Polar metabolites in human prostate cancer cell lines (negative-mode HILIC)

Prostate cancer lines from the Cancer Cell Line Encyclopedia were cultured without treatment in several standard media with fetal bovine serum. Polar metabolites were extracted in cold 80% methanol and analysed by targeted HILIC mass spectrometry in negative ion mode. The method captures mainly acidic and phosphorylated small molecules.

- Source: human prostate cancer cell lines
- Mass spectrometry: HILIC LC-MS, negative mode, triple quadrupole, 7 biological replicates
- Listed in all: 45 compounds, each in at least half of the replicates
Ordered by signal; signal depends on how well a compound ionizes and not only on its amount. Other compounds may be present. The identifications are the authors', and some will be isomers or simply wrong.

- Hexose
- Lactic acid
- Sorbitol
- Malic acid
- Succinic acid or Methylmalonic acid
- Citric acid
- Glutathione
- Pantothenic acid
- Fumaric acid or Maleic acid or 2-Oxoisovaleric acid
- Phosphocreatine
- Xanthine
- Uracil
- Glycerol 3-phosphate
- Hexose phosphate
- UDP-galactose or UDP-glucose
- Uric acid
- NAD+
- Inositol
- Hypoxanthine
- Thymine
- Glucuronic acid
- Isocitric acid
- Uridine
- AMP
- Adipic acid
- Oxalic acid
- Cystathionine
- Ribose 5-phosphate or Ribulose 5-phosphate
- Glutathione disulfide
- Dihydroxyacetone phosphate or Glyceraldehyde 3-phosphate
- Aconitic acid
- GMP
- 3-Phosphoglyceric acid
- 2-Aminoadipic acid
- Inosine
- Adenine
- Cytidine
- Malondialdehyde
- 2-Hydroxybutyric acid
- Guanosine
- CMP
- Erythrose 4-phosphate
- Phosphoenolpyruvic acid
- NADP+
- cAMP

Glutathione ranks among the stronger signals, and glycerol 3-phosphate is readily detected.